Title: Proteins in exosomes from human AsPC-1 pancreatic cancer cells carrying a control shRNA [1-234 of 6091]

Exosomes were isolated from the culture medium of AsPC-1 cells, a human pancreatic ductal adenocarcinoma line derived from malignant ascites and regarded as highly metastatic. The cells had been transduced with a non-targeting control shRNA, and they serve as the reference for cells in which the chaperonin subunit CCT6A is silenced. The study examines how proteins carried by tumour exosomes push macrophages toward an M2, tumour-supporting state.

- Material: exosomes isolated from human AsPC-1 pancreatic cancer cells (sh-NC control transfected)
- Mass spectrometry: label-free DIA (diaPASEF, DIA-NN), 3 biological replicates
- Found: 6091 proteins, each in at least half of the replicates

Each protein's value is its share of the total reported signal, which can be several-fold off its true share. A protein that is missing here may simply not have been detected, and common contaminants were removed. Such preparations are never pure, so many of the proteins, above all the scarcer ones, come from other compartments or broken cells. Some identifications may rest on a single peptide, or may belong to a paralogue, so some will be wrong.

Rank	Gene	Description	Abundance (%)	Usual location
1	H2BC12	Histone H2B type 1-K	2.7	nucleus and chromosome
2	ACTB	Actin, cytoplasmic 1	2	cytoplasm and cytoskeleton
3	PPIA	Peptidyl-prolyl cis-trans isomerase A	1.1	cytoplasm and secreted
4	EEF1A1	Elongation factor 1-alpha 1	0.98	cytoplasm and nucleus
5	H4C1	Histone H4	0.92	nucleus and chromosome
6	RPS23	Small ribosomal subunit protein uS12	0.87	cytoplasm and cytosol
7	HSPA8	Heat shock cognate 71 kDa protein	0.83	
8	RPS27A	Ubiquitin-ribosomal protein eS31 fusion protein	0.78	cytoplasm and nucleus
9	RPS6	Small ribosomal subunit protein eS6	0.74	cytoplasm and nucleus
10	HSP90AB1	Heat shock protein HSP 90-beta	0.66	cytoplasm and melanosome
11	H3C1	Histone H3.1	0.65	nucleus and chromosome
12	H1-4	Histone H1.4	0.65	nucleus and chromosome
13	PKM	Pyruvate kinase PKM	0.62	cytoplasm and nucleus
14	HSPA2	Heat shock-related 70 kDa protein 2	0.58	cytoplasm and cytoskeleton
15	RPS25	Small ribosomal subunit protein eS25	0.55	cytoplasm
16	RPL5	Large ribosomal subunit protein uL18	0.46	cytoplasm and nucleus
17	RPS4X	Small ribosomal subunit protein eS4, X isoform	0.44	cytoplasm and nucleus
18	RAN	GTP-binding nuclear protein Ran	0.44	nucleus and cytoplasm
19	SDCBP	Syntenin-1	0.43	cell junction and focal adhesion
20	HSP90AA1	Heat shock protein HSP 90-alpha	0.42	nucleus and cytoplasm
21	H2AC20	Histone H2A type 2-C	0.42	nucleus and chromosome
22	MIF	Macrophage migration inhibitory factor	0.42	secreted and cytoplasm
23	PABPC1	Polyadenylate-binding protein 1	0.42	cytoplasm and stress granule
24	SRSF3	Serine/arginine-rich splicing factor 3	0.41	nucleus and cytoplasm
25	TUBA4A	Tubulin alpha-4A chain	0.41	cytoplasm and cytoskeleton
26	CHMP4B	Charged multivesicular body protein 4b	0.39	cytoplasm and cytosol
27	RPS13	Small ribosomal subunit protein uS15	0.39	cytoplasm and nucleus
28	RPL26	Large ribosomal subunit protein uL24	0.38	cytoplasm
29	RHOG	Rho-related GTP-binding protein RhoG	0.38	cell membrane
30	RPS2	Small ribosomal subunit protein uS5	0.38	cytoplasm and nucleus
31	ANXA6	Annexin A6	0.37	cytoplasm and melanosome
32	HSPA6	Heat shock 70 kDa protein 6	0.36	
33	RPS3A	Small ribosomal subunit protein eS1	0.36	cytoplasm and nucleus
34	RPSA	Small ribosomal subunit protein uS2	0.36	cell membrane and cytoplasm
35	CFL1	Cofilin-1	0.35	nucleus and cytoplasm
36	EEF2	Elongation factor 2	0.34	cytoplasm and nucleus
37	GAPDH	Glyceraldehyde-3-phosphate dehydrogenase	0.34	cytoplasm and cytosol
38	RPS18	Small ribosomal subunit protein uS13	0.34	cytoplasm
39	PDCD6IP	Programmed cell death 6-interacting protein	0.33	cytoplasm and cytosol
40	RPS8	Small ribosomal subunit protein eS8	0.33	cytoplasm and membrane
41	RPS3	Small ribosomal subunit protein uS3	0.31	cytoplasm and nucleus
42	RAP1A	Ras-related protein Rap-1A	0.29	cell membrane and cytoplasm
43	GNAI2	Guanine nucleotide-binding protein G(i) subunit alpha-2	0.29	cytoplasm and cytoskeleton
44	SRSF4	Serine/arginine-rich splicing factor 4	0.29	nucleus
45	CAP1	Adenylyl cyclase-associated protein 1	0.29	cell membrane
46	RPS24	Small ribosomal subunit protein eS24	0.29	cytoplasm and nucleus
47	RPS16	Small ribosomal subunit protein uS9	0.29	cytoplasm and nucleus
48	ANXA4	Annexin A4	0.28	zymogen granule membrane
49	ENO1	Alpha-enolase	0.28	cytoplasm and cell membrane
50	RPL27	Large ribosomal subunit protein eL27	0.28	cytoplasm and cytosol
51	RPL23A	Large ribosomal subunit protein uL23	0.27	cytoplasm and nucleus
52	RPL3	Large ribosomal subunit protein uL3	0.26	nucleus and nucleolus
53	RPS11	Small ribosomal subunit protein uS17	0.26	cytoplasm and nucleus
54	ANXA11	Annexin A11	0.25	cytoplasm and melanosome
55	NCL	Nucleolin	0.25	nucleus and nucleolus
56	FILIP1	Filamin-A-interacting protein 1	0.25	cytoplasm and cytoskeleton
57	TMSB4X	Thymosin beta-4	0.25	cytoplasm and cytoskeleton
58	RPS7	Small ribosomal subunit protein eS7	0.24	cytoplasm and cytoskeleton
59	H1-5	Histone H1.5	0.24	nucleus and chromosome
60	SRSF1	Serine/arginine-rich splicing factor 1	0.24	cytoplasm and nucleus
61	SRSF7	Serine/arginine-rich splicing factor 7	0.23	nucleus and cytoplasm
62	RHOA	Transforming protein RhoA	0.23	cell membrane and cytoplasm
63	GNB1	Guanine nucleotide-binding protein G(I)/G(S)/G(T) subunit beta-1	0.23	
64	ANXA5	Annexin A5	0.23	
65	RPL7A	Large ribosomal subunit protein eL8	0.23	cytoplasm
66	ENO2	Gamma-enolase	0.22	cytoplasm and cell membrane
67	CALM1	Calmodulin-1	0.22	cytoplasm and cytoskeleton
68	SLK	STE20-like serine/threonine-protein kinase	0.22	cytoplasm
69	RPS9	Small ribosomal subunit protein uS4	0.22	cytoplasm and nucleus
70	RDX	Radixin	0.22	cell membrane and cytoplasm
71	CLTC	Clathrin heavy chain 1	0.22	cytoplasmic vesicle membrane and membrane
72	ELANE	Neutrophil elastase	0.21	cytoplasmic vesicle and phagosome
73	RPL24	Large ribosomal subunit protein eL24	0.21	cytoplasm
74	RPL27A	Large ribosomal subunit protein uL15	0.21	cytoplasm
75	TUBB	Tubulin beta chain	0.21	cytoplasm and cytoskeleton
76	PGK1	Phosphoglycerate kinase 1	0.21	cytoplasm and cytosol
77	RACK1	Small ribosomal subunit protein RACK1	0.21	cell membrane and cytoplasm
78	MSN	Moesin	0.2	cell membrane and cytoplasm
79	RPL22	Large ribosomal subunit protein eL22	0.2	cytoplasm
80	MPO	Myeloperoxidase	0.2	lysosome
81	SPP2	Secreted phosphoprotein 24	0.2	secreted
82	TUBB4B	Tubulin beta-4B chain	0.2	cytoplasm and cytoskeleton
83	DDX17	Probable ATP-dependent RNA helicase DDX17	0.19	nucleus and nucleolus
84	RPL28	Large ribosomal subunit protein eL28	0.18	cytoplasm
85	HNRNPU	Heterogeneous nuclear ribonucleoprotein U	0.18	nucleus and chromosome
86	NEXN	Nexilin	0.18	cytoplasm and cytoskeleton
87	RPL9	Large ribosomal subunit protein uL6	0.18	cytoplasm
88	RPL17	Large ribosomal subunit protein uL22	0.18	cytoplasm
89	ANXA2	Annexin A2	0.18	secreted and extracellular space
90	PHGDH	D-3-phosphoglycerate dehydrogenase	0.18	
91	GSN	Gelsolin	0.18	cytoplasm and cytoskeleton
92	FABP5	Fatty acid-binding protein 5	0.18	cytoplasm and nucleus
93	RAP1BL	Ras-related protein Rap-1b-like protein	0.17	cell membrane and cytoplasm
94	RPL13	Large ribosomal subunit protein eL13	0.17	cytoplasm
95	RAB35	Ras-related protein Rab-35	0.17	cell membrane and membrane
96	ANPEP	Aminopeptidase N	0.17	cell membrane
97	RPS20	Small ribosomal subunit protein uS10	0.17	cytoplasm
98	CLIC1	Chloride intracellular channel protein 1	0.17	nucleus and cytoplasm
99	RPS14	Small ribosomal subunit protein uS11	0.17	cytoplasm and nucleus
100	CCL5	C-C motif chemokine 5	0.16	secreted
101	SH3BGRL3	SH3 domain-binding glutamic acid-rich-like protein 3	0.16	cytoplasm and cytosol
102	RPLP0	Large ribosomal subunit protein uL10	0.16	nucleus and cytoplasm
103	RPL15	Large ribosomal subunit protein eL15	0.16	cytoplasm
104	ORM1	Alpha-1-acid glycoprotein 1	0.16	secreted
105	HMGB1	High mobility group protein B1	0.16	nucleus and chromosome
106	PTPRC	Receptor-type tyrosine-protein phosphatase C	0.16	cell membrane and membrane raft
107	RPS17	Small ribosomal subunit protein eS17	0.15	cytoplasm and nucleus
108	CAPZA1	F-actin-capping protein subunit alpha-1	0.15	cytoplasm and cytoskeleton
109	SUB1	Activated RNA polymerase II transcriptional coactivator p15	0.15	nucleus
110	PCBP2	Poly(rC)-binding protein 2	0.15	nucleus and cytoplasm
111	F10	Coagulation factor X	0.15	secreted
112	ANXA1	Annexin A1	0.15	nucleus and cytoplasm
113	HNRNPC	Heterogeneous nuclear ribonucleoproteins C1/C2	0.15	nucleus
114	ALG1	Chitobiosyldiphosphodolichol beta-mannosyltransferase	0.14	endoplasmic reticulum
115	ITGAM	Integrin alpha-M	0.14	cell membrane and membrane raft
116	LCP1	Plastin-2	0.14	cytoplasm and cytoskeleton
117	YWHAQ	14-3-3 protein theta	0.14	cytoplasm
118	LPL	Lipoprotein lipase	0.14	cell membrane and secreted
119	TXN	Thioredoxin	0.14	nucleus and cytoplasm
120	ATP1A1	Sodium/potassium-transporting ATPase subunit alpha-1	0.14	cell membrane and basolateral cell membrane
121	ICAM1	Intercellular adhesion molecule 1	0.14	membrane
122	H3-7	Histone H3-7	0.14	nucleus and chromosome
123	RPLP2	Large ribosomal subunit protein P2	0.14	
124	CHMP1B	Charged multivesicular body protein 1b	0.14	cytoplasm and cytosol
125	RPL35A	Large ribosomal subunit protein eL33	0.14	cytoplasm
126	ITGB1	Integrin beta-1	0.14	cell membrane and cell projection
127	RPL32	Large ribosomal subunit protein eL32	0.14	cytoplasm
128	RPL11	Large ribosomal subunit protein uL5	0.14	nucleus and nucleolus
129	RPL10	Large ribosomal subunit protein uL16	0.14	cytoplasm
130	YWHAZ	14-3-3 protein zeta/delta	0.13	cytoplasm and melanosome
131	RPL4	Large ribosomal subunit protein uL4	0.13	cytoplasm
132	RPL21	Large ribosomal subunit protein eL21	0.13	cytoplasm and cytosol
133	MT2A	Metallothionein-2	0.13	
134	TUBA1C	Tubulin alpha-1C chain	0.13	cytoplasm and cytoskeleton
135	PCBP1	Poly(rC)-binding protein 1	0.13	nucleus and cytoplasm
136	H2BC26	Histone H2B type 3-B	0.13	nucleus and chromosome
137	ITGB2	Integrin beta-2	0.13	cell membrane and membrane raft
138	BSG	Basigin	0.13	melanosome and cell membrane
139	MYL6	Myosin light polypeptide 6	0.13	
140	RPL18A	Large ribosomal subunit protein eL20	0.13	cytoplasm
141	CCT3	T-complex protein 1 subunit gamma	0.13	cytoplasm
142	RAB7A	Ras-related protein Rab-7a	0.12	cytoplasmic vesicle and phagosome membrane
143	MAT2B	Methionine adenosyltransferase 2 subunit beta	0.12	
144	ARPC4	Actin-related protein 2/3 complex subunit 4	0.12	cytoplasm and cytoskeleton
145	RPS10	Small ribosomal subunit protein eS10	0.12	cytoplasm and nucleus
146	G6PD	Glucose-6-phosphate 1-dehydrogenase	0.12	cytoplasm and cytosol
147	ARF5	ADP-ribosylation factor 5	0.12	Golgi and cytoplasm
148	S100A8	Protein S100-A8	0.12	secreted and cytoplasm
149	RPL8	Large ribosomal subunit protein uL2	0.12	cytoplasm
150	ACTR2	Actin-related protein 2	0.12	cytoplasm and cytoskeleton
151	EIF4A1	Eukaryotic initiation factor 4A-I	0.12	cytoplasm and perinuclear region
152	YWHAG	14-3-3 protein gamma	0.12	cytoplasm and cytosol
153	IGLL5	Immunoglobulin lambda-like polypeptide 5	0.12	secreted
154	RPS15	Small ribosomal subunit protein uS19	0.12	cytoplasm
155	HNRNPK	Heterogeneous nuclear ribonucleoprotein K	0.12	cytoplasm and nucleus
156	RPL30	Large ribosomal subunit protein eL30	0.11	cytoplasm
157	PTGES3	Prostaglandin E synthase 3	0.11	cytoplasm
158	RPS26	Small ribosomal subunit protein eS26	0.11	cytoplasm and cytosol
159	SH3GL1	Endophilin-A2	0.11	cytoplasm and early endosome membrane
160	CDC42	Cell division control protein 42 homolog	0.11	cell membrane and cytoplasm
161	RAC1	Ras-related C3 botulinum toxin substrate 1	0.11	cell membrane and melanosome
162	PPP2R5E	Serine/threonine-protein phosphatase 2A 56 kDa regulatory subunit epsilon isoform	0.11	cytoplasm
163	RPL38	Large ribosomal subunit protein eL38	0.11	cytoplasm
164	MACROH2A1	Core histone macro-H2A.1	0.11	nucleus and chromosome
165	S100A11	Protein S100-A11	0.11	cytoplasm and nucleus
166	B2M	Beta-2-microglobulin	0.11	secreted and cell surface
167	SARS1	Serine--tRNA ligase, cytoplasmic	0.11	cytoplasm and nucleus
168	TCP1	T-complex protein 1 subunit alpha	0.1	cytoplasm and cytosol
169	RPS15A	Small ribosomal subunit protein uS8	0.1	cytoplasm and nucleus
170	DEK	Protein DEK	0.1	nucleus
171	CCT6A	T-complex protein 1 subunit zeta	0.1	cytoplasm
172	S100A10	Protein S100-A10	0.1	
173	S100A9	Protein S100-A9	0.1	secreted and cytoplasm
174	THBS1	Thrombospondin-1	0.1	secreted and cell surface
175	CORO1A	Coronin-1A	0.1	cytoplasm and cytoskeleton
176	PFN1	Profilin-1	0.1	cytoplasm and cytoskeleton
177	CD44	CD44 antigen	0.098	cell membrane and cell projection
178	S100A4	Protein S100-A4	0.096	secreted and nucleus
179	RPL36A	Large ribosomal subunit protein eL42	0.096	cytoplasm
180	COTL1	Coactosin-like protein	0.096	cytoplasm and cytoskeleton
181	EIF1AX	Eukaryotic translation initiation factor 1A, X-chromosomal	0.095	cytoplasm
182	CTSG	Cathepsin G	0.095	cell membrane and cytoplasmic granule
183	EIF3L	Eukaryotic translation initiation factor 3 subunit L	0.094	cytoplasm
184	RPS27L	Ribosomal protein eS27-like	0.094	
185	RPL35	Large ribosomal subunit protein uL29	0.094	cytoplasm
186	U2AF1	Splicing factor U2AF 35 kDa subunit	0.094	nucleus
187	RPS19	Small ribosomal subunit protein eS19	0.092	cytoplasm and nucleus
188	ST13	Hsc70-interacting protein	0.092	cytoplasm
189	CD5L	CD5 antigen-like	0.092	secreted and cytoplasm
190	PSTPIP1	Proline-serine-threonine phosphatase-interacting protein 1	0.092	cytoplasm and cell membrane
191	RAC2	Ras-related C3 botulinum toxin substrate 2	0.091	cytoplasm
192	CA2	Carbonic anhydrase 2	0.091	cytoplasm and cell membrane
193	SHROOM2	Protein Shroom2	0.091	apical cell membrane and cell junction
194	YWHAE	14-3-3 protein epsilon	0.091	nucleus and cytoplasm
195	FERMT3	Fermitin family homolog 3	0.09	cell projection and podosome
196	RPL36	Large ribosomal subunit protein eL36	0.09	cytoplasm and cytosol
197	SNRPD3	Small nuclear ribonucleoprotein Sm D3	0.09	cytoplasm and cytosol
198	RPL34	Large ribosomal subunit protein eL34	0.089	cytoplasm and cytosol
199	APOE	Apolipoprotein E	0.089	secreted and extracellular space
200	AHCY	Adenosylhomocysteinase	0.089	cytoplasm and melanosome
201	SNRNP70	U1 small nuclear ribonucleoprotein 70 kDa	0.089	nucleus and nucleoplasm
202	PA2G4	Proliferation-associated protein 2G4	0.088	cytoplasm and nucleus
203	EIF3A	Eukaryotic translation initiation factor 3 subunit A	0.086	cytoplasm
204	LDHA	L-lactate dehydrogenase A chain	0.086	cytoplasm
205	GRB2	Growth factor receptor-bound protein 2	0.086	nucleus and cytoplasm
206	ARF3	ADP-ribosylation factor 3	0.086	Golgi and cytoplasm
207	CCT2	T-complex protein 1 subunit beta	0.086	cytoplasm
208	EHD1	EH domain-containing protein 1	0.085	recycling endosome membrane and early endosome membrane
209	FANCM	Fanconi anemia group M protein	0.085	nucleus
210	ALDOA	Fructose-bisphosphate aldolase A	0.085	cytoplasm and myofibril
211	CHI3L1	Chitinase-3-like protein 1	0.085	secreted and extracellular space
212	TPM4	Tropomyosin alpha-4 chain	0.085	cytoplasm and cytoskeleton
213	H1-0	Histone H1.0	0.084	nucleus and chromosome
214	DNAJA2	DnaJ homolog subfamily A member 2	0.084	membrane
215	CP	Ceruloplasmin	0.084	secreted
216	HSPE1	10 kDa heat shock protein, mitochondrial	0.083	mitochondrion
217	FKBP1A	Peptidyl-prolyl cis-trans isomerase FKBP1A	0.083	cytoplasm and cytosol
218	PTPN6	Tyrosine-protein phosphatase non-receptor type 6	0.083	cytoplasm and nucleus
219	TLN1	Talin-1	0.083	cell projection and ruffle membrane
220	VPS4B	Vacuolar protein sorting-associated protein 4B	0.083	late endosome membrane
221	RPL14	Large ribosomal subunit protein eL14	0.082	cytoplasm
222	TPI1	Triosephosphate isomerase	0.082	cytoplasm
223	LAMP1	Lysosome-associated membrane glycoprotein 1	0.082	lysosome and endosome membrane
224	GNB2	G protein subunit beta 2	0.082	
225	SRM	Spermidine synthase	0.081	
226	CALR	Calreticulin	0.081	endoplasmic reticulum and cytoplasm
227	PRDX1	Peroxiredoxin-1	0.081	cytoplasm and melanosome
228	ACTR3	Actin-related protein 3	0.081	cytoplasm and cytoskeleton
229	TGM2	Protein-glutamine gamma-glutamyltransferase 2	0.08	cytoplasm and cytosol
230	LGALS1	Galectin-1	0.079	secreted and extracellular space
231	YWHAB	14-3-3 protein beta/alpha	0.078	cytoplasm and melanosome
232	RAB11B	Ras-related protein Rab-11B	0.078	recycling endosome membrane and cytoplasmic vesicle
233	PPIB	Peptidyl-prolyl cis-trans isomerase B	0.078	virion and endoplasmic reticulum
234	IST1	IST1 homolog	0.077	cytoplasmic vesicle and cytoplasm

Vesicle biogenesis proteins typical of exosomes, syntenin-1 (SDCBP), ALIX (PDCD6IP) and the ESCRT-III subunit CHMP4B, rank among the most abundant proteins. Histones, ribosomal proteins and translation factors are also prominent, as is common in vesicle preparations that co-isolate nucleoprotein and other non-vesicular material. The list therefore reflects a vesicle-enriched preparation, not purified exosomes alone. Values are each protein's share of total signal intensity, not absolute amounts.